Metabolites identified in pooled Illicium henryi plant tissues by LC-MS/MS library matching

Several tissues of Illicium henryi were combined and their small molecules were profiled by liquid chromatography with tandem mass spectrometry. Compounds were named by matching fragment spectra to reference libraries. Illicium henryi is an aromatic shrub or small tree in the star anise genus, a group best known for its toxic sesquiterpene lactones.

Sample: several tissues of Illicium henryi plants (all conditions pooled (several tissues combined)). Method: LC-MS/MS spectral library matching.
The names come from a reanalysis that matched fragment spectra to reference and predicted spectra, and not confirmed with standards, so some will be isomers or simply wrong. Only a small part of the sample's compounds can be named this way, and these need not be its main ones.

2-Isopropylmalic acid
3-Phenyllactic acid
4-p-Coumaroylquinic acid
5'-Methylthioadenosine
Caffeoylquinic acid
Citramalic acid
Citric acid
Dihydrokaempferol
Epigallocatechin
Fragransin B2
Glutamic acid
N-Acetylphenylalanine
Pantothenic acid
Phenylalanine
Pinocembrin
Piscidic acid
Pyridoxine
Quinic acid
Sinapic acid
Threonic acid
Tryptophan
Vicenin 2

Many of the matched compounds come from the phenylpropanoid and flavonoid pathways, including caffeoylquinic and p-coumaroylquinic acids, sinapic acid, dihydrokaempferol, pinocembrin, epigallocatechin and the flavone C-glycoside vicenin 2, alongside the lignan fragransin B2. The rest are mostly primary metabolites such as citric, quinic and glutamic acids, aromatic amino acids and vitamins. The genus's characteristic sesquiterpene lactones are not among the matches, probably because general spectral libraries rarely contain them, so the list should not be read as a full inventory.